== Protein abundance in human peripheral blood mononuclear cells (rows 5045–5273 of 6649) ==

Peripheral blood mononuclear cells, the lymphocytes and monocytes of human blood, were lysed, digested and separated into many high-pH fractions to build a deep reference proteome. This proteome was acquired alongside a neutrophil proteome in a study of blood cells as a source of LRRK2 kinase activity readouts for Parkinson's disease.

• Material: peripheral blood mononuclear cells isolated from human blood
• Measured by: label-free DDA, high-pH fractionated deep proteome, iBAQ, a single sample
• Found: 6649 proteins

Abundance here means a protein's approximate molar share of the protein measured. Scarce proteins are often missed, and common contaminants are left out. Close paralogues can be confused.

• NARS2 (Asparaginyl-tRNA synthetase)  2.8 ppm
• AGTPBP1 (Cytosolic carboxypeptidase 1)  2.8 ppm
• XPO5 (Exportin-5)  2.8 ppm
• HECA (Headcase protein homolog)  2.8 ppm
• PDXP (Chronophin)  2.8 ppm
• TEX2 (Testis-expressed protein 2)  2.8 ppm
• ATG4C (Cysteine protease ATG4C)  2.8 ppm
• PCM1 (Pericentriolar material 1 protein)  2.8 ppm
• HDAC4 (Histone deacetylase 4)  2.8 ppm
• IRF2BPL (Probable E3 ubiquitin-protein ligase IRF2BPL)  2.8 ppm
• CPS1 (Carbamoyl-phosphate synthase [ammonia], mitochondrial)  2.8 ppm
• LYST (Lysosomal-trafficking regulator)  2.7 ppm
• UBAC2 (Ubiquitin-associated domain-containing protein 2)  2.7 ppm
• TBC1D2B (TBC1 domain family member 2B)  2.7 ppm
• SLC38A10 (Solute carrier family 38 member 10)  2.7 ppm
• ADAM17 (Disintegrin and metalloproteinase domain-containing protein 17)  2.7 ppm
• GPS2 (G protein pathway suppressor 2)  2.7 ppm
• BPGM (Bisphosphoglycerate mutase)  2.7 ppm
• ZC3HC1 (Zinc finger C3HC-type protein 1)  2.7 ppm
• COG8 (Conserved oligomeric Golgi complex subunit 8)  2.7 ppm
• RALGAPA2 (Ral GTPase-activating protein subunit alpha-2)  2.7 ppm
• ARID4B (AT-rich interactive domain-containing protein 4B)  2.7 ppm
• RAPGEF2 (Rap guanine nucleotide exchange factor 2)  2.7 ppm
• OAT (Ornithine aminotransferase, mitochondrial)  2.7 ppm
• CCNDBP1 (Cyclin-D1-binding protein 1)  2.7 ppm
• PUS7 (Pseudouridylate synthase 7 homolog)  2.7 ppm
• TTC19 (Tetratricopeptide repeat protein 19, mitochondrial)  2.7 ppm
• EP400 (E1A-binding protein p400)  2.7 ppm
• ELN (Elastin)  2.7 ppm
• LRRC41 (Leucine-rich repeat-containing protein 41)  2.7 ppm
• VPS54 (Vacuolar protein sorting-associated protein 54)  2.7 ppm
• USP12/USP46 (Ubiquitin carboxyl-terminal hydrolase 12)  2.7 ppm
• ATP1B1 (Sodium/potassium-transporting ATPase subunit beta-1)  2.7 ppm
• UBASH3A (Ubiquitin-associated and SH3 domain-containing protein A)  2.7 ppm
• CTIF (CBP80/20-dependent translation initiation factor)  2.7 ppm
• UBAP2 (Ubiquitin-associated protein 2)  2.7 ppm
• ARID4A (AT-rich interactive domain-containing protein 4A)  2.7 ppm
• MTA1 (Metastasis-associated protein MTA1)  2.7 ppm
• MCL1 (Induced myeloid leukemia cell differentiation protein Mcl-1)  2.7 ppm
• SMAD1/SMAD5 (Mothers against decapentaplegic homolog 1)  2.7 ppm
• MSRB2 (Methionine-R-sulfoxide reductase B2, mitochondrial)  2.7 ppm
• OPLAH (5-oxoprolinase)  2.6 ppm
• MRPL18 (Large ribosomal subunit protein uL18m)  2.6 ppm
• DYM (Dymeclin)  2.6 ppm
• ACOX3 (Peroxisomal acyl-coenzyme A oxidase 3)  2.6 ppm
• TLE3 (Transducin-like enhancer protein 3)  2.6 ppm
• FTSJ1 (tRNA (cytidine(32)/guanosine(34)-2'-O)-methyltransferase)  2.6 ppm
• SBNO1 (Protein strawberry notch homolog 1)  2.6 ppm
• SLC25A19 (Mitochondrial thiamine pyrophosphate carrier)  2.6 ppm
• VMA21 (Vacuolar ATPase assembly integral membrane protein VMA21)  2.6 ppm
• DDX41 (Probable ATP-dependent RNA helicase DDX41)  2.6 ppm
• DAXX (Death domain-associated protein 6)  2.6 ppm
• MTPAP (Poly(A) RNA polymerase, mitochondrial)  2.6 ppm
• CD93 (Complement component C1q receptor)  2.6 ppm
• GSAP (Gamma-secretase-activating protein)  2.6 ppm
• PRMT2 (Protein arginine N-methyltransferase 2)  2.6 ppm
• CHRAC1 (Chromatin accessibility complex protein 1)  2.6 ppm
• METTL16 (RNA N(6)-adenosine-methyltransferase METTL16)  2.6 ppm
• LMF2 (Lipase maturation factor 2)  2.6 ppm
• PWP2 (Periodic tryptophan protein 2 homolog)  2.6 ppm
• RICTOR (Rapamycin-insensitive companion of mTOR)  2.6 ppm
• B3GALT6 (Beta-1,3-galactosyltransferase 6)  2.6 ppm
• ARL14EP (ARL14 effector protein)  2.6 ppm
• ARL11 (ADP-ribosylation factor-like protein 11)  2.6 ppm
• ELP4 (Elongator complex protein 4)  2.6 ppm
• ABRAXAS1 (BRCA1-A complex subunit Abraxas 1)  2.6 ppm
• TRA2A (Transformer-2 protein homolog alpha)  2.6 ppm
• PIK3R2 (Phosphatidylinositol 3-kinase regulatory subunit beta)  2.6 ppm
• PLEKHA1 (Pleckstrin homology domain-containing family A member 1)  2.6 ppm
• GPR89B/GPR89A (Golgi pH regulator B)  2.6 ppm
• ZNF143 (Zinc finger protein 143)  2.6 ppm
• ACD (Adrenocortical dysplasia protein homolog)  2.6 ppm
• PAXBP1 (PAX3- and PAX7-binding protein 1)  2.6 ppm
• DHCR24 (Delta(24)-sterol reductase)  2.6 ppm
• ARID3A (AT-rich interactive domain-containing protein 3A)  2.6 ppm
• GRN (Progranulin)  2.6 ppm
• DUSP12 (Dual specificity protein phosphatase 12)  2.6 ppm
• POLD3 (DNA polymerase delta subunit 3)  2.5 ppm
• ZCCHC17 (Zinc finger CCHC domain-containing protein 17)  2.5 ppm
• WDR46 (WD repeat-containing protein 46)  2.5 ppm
• SETD1A (Histone-lysine N-methyltransferase SETD1A)  2.5 ppm
• SMYD3 (Histone-lysine N-methyltransferase SMYD3)  2.5 ppm
• LUZP1 (Leucine zipper protein 1)  2.5 ppm
• NFRKB (Nuclear factor related to kappa-B-binding protein)  2.5 ppm
• ATXN2 (Ataxin-2)  2.5 ppm
• ANKHD1 (Ankyrin repeat and KH domain-containing protein 1)  2.5 ppm
• YME1L1 (ATP-dependent zinc metalloprotease YME1L1)  2.5 ppm
• ZBED1 (E3 SUMO-protein ligase ZBED1)  2.5 ppm
• STAU2 (Double-stranded RNA-binding protein Staufen homolog 2)  2.5 ppm
• DPEP2 (Dipeptidase 2)  2.5 ppm
• ATXN3 (Ataxin-3)  2.5 ppm
• HPS4 (BLOC-3 complex member HPS4)  2.5 ppm
• STRBP (Spermatid perinuclear RNA-binding protein)  2.5 ppm
• ATP2B1 (Plasma membrane calcium-transporting ATPase 1)  2.5 ppm
• EXOG (Nuclease EXOG, mitochondrial)  2.5 ppm
• AP4E1 (AP-4 complex subunit epsilon-1)  2.5 ppm
• NBR1 (Next to BRCA1 gene 1 protein)  2.5 ppm
• MAN1A1 (Mannosyl-oligosaccharide 1,2-alpha-mannosidase IA)  2.5 ppm
• PHF11 (PHD finger protein 11)  2.5 ppm
• PSME4 (Proteasome activator complex subunit 4)  2.5 ppm
• ELP2 (Elongator complex protein 2)  2.5 ppm
• VEGFC (Vascular endothelial growth factor C)  2.5 ppm
• OCRL (Inositol polyphosphate 5-phosphatase OCRL)  2.5 ppm
• APOF (Apolipoprotein F)  2.5 ppm
• RTTN (Rotatin)  2.5 ppm
• MINDY2 (Ubiquitin carboxyl-terminal hydrolase MINDY-2)  2.5 ppm
• SMC6 (Structural maintenance of chromosomes protein 6)  2.5 ppm
• IPO8 (Importin-8)  2.5 ppm
• RPLP1 (Large ribosomal subunit protein P1)  2.5 ppm
• ZC3H7B (Zinc finger CCCH domain-containing protein 7B)  2.5 ppm
• DDX51 (ATP-dependent RNA helicase DDX51)  2.5 ppm
• POLR1G (DNA-directed RNA polymerase I subunit RPA34)  2.5 ppm
• HABP2 (Factor VII-activating protease)  2.5 ppm
• EAF1 (ELL-associated factor 1)  2.5 ppm
• DHRS11 (Dehydrogenase/reductase SDR family member 11)  2.5 ppm
• TMIGD2 (Transmembrane and immunoglobulin domain-containing protein 2)  2.5 ppm
• GPAT3 (Glycerol-3-phosphate acyltransferase 3)  2.5 ppm
• HACL1 (2-hydroxyacyl-CoA lyase 1)  2.5 ppm
• MRPS26 (Small ribosomal subunit protein mS26)  2.4 ppm
• EMILIN2 (EMILIN-2)  2.4 ppm
• HYCC1 (Hyccin)  2.4 ppm
• ATF2 (Cyclic AMP-dependent transcription factor ATF-2)  2.4 ppm
• CNTRL (Centriolin)  2.4 ppm
• SMC5 (Structural maintenance of chromosomes protein 5)  2.4 ppm
• ZFYVE19 (Abscission/NoCut checkpoint regulator)  2.4 ppm
• UBR2 (E3 ubiquitin-protein ligase UBR2)  2.4 ppm
• DNAJC21 (DnaJ homolog subfamily C member 21)  2.4 ppm
• PIGT (GPI-anchor transamidase component PIGT)  2.4 ppm
• IGFBP3 (Insulin-like growth factor-binding protein 3)  2.4 ppm
• SLC37A4 (Glucose-6-phosphate exchanger SLC37A4)  2.4 ppm
• TRMT11 (tRNA (guanine(10)-N(2))-methyltransferase TRMT11)  2.4 ppm
• SENP7 (Sentrin-specific protease 7)  2.4 ppm
• GDAP2 (Ganglioside-induced differentiation-associated protein 2)  2.4 ppm
• PDZD8 (PDZ domain-containing protein 8)  2.4 ppm
• PTGR1 (Prostaglandin reductase 1)  2.4 ppm
• BRD9 (Bromodomain-containing protein 9)  2.4 ppm
• INTS10 (Integrator complex subunit 10)  2.4 ppm
• PYCR2 (Pyrroline-5-carboxylate reductase 2)  2.4 ppm
• TADA1 (Transcriptional adapter 1)  2.4 ppm
• RBMX2 (RNA-binding motif protein, X-linked 2)  2.4 ppm
• RBKS (Ribokinase)  2.4 ppm
• NUDT18 (8-oxo-dGDP phosphatase NUDT18)  2.4 ppm
• COG7 (Conserved oligomeric Golgi complex subunit 7)  2.4 ppm
• OPHN1 (Oligophrenin-1)  2.4 ppm
• WIZ (Protein Wiz)  2.4 ppm
• CANT1 (Soluble calcium-activated nucleotidase 1)  2.4 ppm
• ZMYND8 (MYND-type zinc finger-containing chromatin reader ZMYND8)  2.4 ppm
• PTPN22 (Tyrosine-protein phosphatase non-receptor type 22)  2.4 ppm
• SERINC1 (Serine incorporator 1)  2.4 ppm
• TRMT2A (tRNA (uracil-5-)-methyltransferase homolog A)  2.4 ppm
• GFOD1 (Glucose-fructose oxidoreductase domain-containing protein 1)  2.4 ppm
• PDGFD (Platelet-derived growth factor D)  2.4 ppm
• MARS2 (Methionine--tRNA ligase, mitochondrial)  2.4 ppm
• BOLA1 (BolA-like protein 1)  2.4 ppm
• MIGA2 (Mitoguardin 2)  2.4 ppm
• YTHDC1 (YTH domain-containing protein 1)  2.4 ppm
• IFIT1 (Antiviral innate immune response effector IFIT1)  2.4 ppm
• TMOD2 (Tropomodulin-2)  2.4 ppm
• POP4 (Ribonuclease P protein subunit p29)  2.4 ppm
• NISCH (Nischarin)  2.4 ppm
• ENGASE (Cytosolic endo-beta-N-acetylglucosaminidase)  2.3 ppm
• SPC24 (Kinetochore protein Spc24)  2.3 ppm
• DAPK1 (Death-associated protein kinase 1)  2.3 ppm
• OAS1 (2'-5'-oligoadenylate synthase 1)  2.3 ppm
• MED24 (Mediator of RNA polymerase II transcription subunit 24)  2.3 ppm
• HABP4 (Intracellular hyaluronan-binding protein 4)  2.3 ppm
• POGZ (Pogo transposable element with ZNF domain)  2.3 ppm
• PSEN1 (Presenilin-1)  2.3 ppm
• FCSK (L-fucose kinase)  2.3 ppm
• TAOK2 (Serine/threonine-protein kinase TAO2)  2.3 ppm
• SLC12A6 (Solute carrier family 12 member 6)  2.3 ppm
• KRIT1 (Krev interaction trapped protein 1)  2.3 ppm
• ARHGAP35 (Rho GTPase-activating protein 35)  2.3 ppm
• SMARCAL1 (SWI/SNF-related matrix-associated actin-dependent regulator of chromatin subfamily A-like protein 1)  2.3 ppm
• TAB3 (TGF-beta-activated kinase 1 and MAP3K7-binding protein 3)  2.3 ppm
• GPHN (Gephyrin)  2.3 ppm
• CLEC12A (C-type lectin domain family 12 member A)  2.3 ppm
• SLC25A17 (Peroxisomal membrane protein PMP34)  2.3 ppm
• AK6 (Adenylate kinase isoenzyme 6)  2.3 ppm
• AATF (Protein AATF)  2.3 ppm
• EPM2AIP1 (EPM2A-interacting protein 1)  2.3 ppm
• HEXIM2 (Protein HEXIM2)  2.3 ppm
• CXCR2 (C-X-C chemokine receptor type 2)  2.3 ppm
• SMCR8 (Guanine nucleotide exchange protein SMCR8)  2.3 ppm
• SLC30A7 (Zinc transporter 7)  2.3 ppm
• LY75 (Lymphocyte antigen 75)  2.3 ppm
• DUS1L (tRNA-dihydrouridine(16/17) synthase [NAD(P)(+)]-like)  2.3 ppm
• RAPGEF1 (Rap guanine nucleotide exchange factor 1)  2.3 ppm
• TBCEL (Tubulin-specific chaperone cofactor E-like protein)  2.3 ppm
• SLC27A2 (Long-chain fatty acid transport protein 2)  2.3 ppm
• MTMR6 (Phosphatidylinositol-3,5-bisphosphate 3-phosphatase MTMR6)  2.3 ppm
• INTS1 (Integrator complex subunit 1)  2.3 ppm
• OASL (2'-5'-oligoadenylate synthase-like protein)  2.3 ppm
• DCAF16 (DDB1- and CUL4-associated factor 16)  2.3 ppm
• ARL8B (ADP-ribosylation factor-like protein 8B)  2.3 ppm
• ODR4 (Protein odr-4 homolog)  2.3 ppm
• MALSU1 (Mitochondrial assembly of ribosomal large subunit protein 1)  2.3 ppm
• FERMT2 (Fermitin family homolog 2)  2.3 ppm
• ORC4 (Origin recognition complex subunit 4)  2.3 ppm
• DHX16 (Pre-mRNA-splicing factor ATP-dependent RNA helicase DHX16)  2.3 ppm
• CHD3 (Chromodomain-helicase-DNA-binding protein 3)  2.2 ppm
• PPP2R3C (Serine/threonine-protein phosphatase 2A regulatory subunit B'' subunit gamma)  2.2 ppm
• CD6 (T-cell differentiation antigen CD6)  2.2 ppm
• STYX (Serine/threonine/tyrosine-interacting protein)  2.2 ppm
• PDRG1 (p53 and DNA damage-regulated protein 1)  2.2 ppm
• JADE2 (E3 ubiquitin-protein ligase Jade-2)  2.2 ppm
• SPHK1 (Sphingosine kinase 1)  2.2 ppm
• BCL9L (B-cell CLL/lymphoma 9-like protein)  2.2 ppm
• SPTA1 (Spectrin alpha chain, erythrocytic 1)  2.2 ppm
• MEAK7 (MTOR-associated protein MEAK7)  2.2 ppm
• PARS2 (Probable proline--tRNA ligase, mitochondrial)  2.2 ppm
• TBC1D25 (TBC1 domain family member 25)  2.2 ppm
• PILRA (Paired immunoglobulin-like type 2 receptor alpha)  2.2 ppm
• EIF4ENIF1 (Eukaryotic translation initiation factor 4E transporter)  2.2 ppm
• NGDN (Neuroguidin)  2.2 ppm
• TUBGCP4 (Gamma-tubulin complex component 4)  2.2 ppm
• SUZ12 (Polycomb protein SUZ12)  2.2 ppm
• CNN1 (Calponin-1)  2.2 ppm
• EHBP1 (EH domain-binding protein 1)  2.2 ppm
• PGPEP1 (Pyroglutamyl-peptidase 1)  2.2 ppm
• FXR2 (RNA-binding protein FXR2)  2.2 ppm
• RNF123 (E3 ubiquitin-protein ligase RNF123)  2.2 ppm
• SIK3 (Serine/threonine-protein kinase SIK3)  2.2 ppm
• CAAP1 (Caspase activity and apoptosis inhibitor 1)  2.2 ppm
• SLC30A5 (Proton-coupled zinc antiporter SLC30A5)  2.2 ppm
• RPS6KA5 (Ribosomal protein S6 kinase alpha-5)  2.2 ppm
• FBXL20 (F-box/LRR-repeat protein 20)  2.2 ppm
• MBD3 (Methyl-CpG-binding domain protein 3)  2.2 ppm
• TAFAZZIN (Tafazzin)  2.2 ppm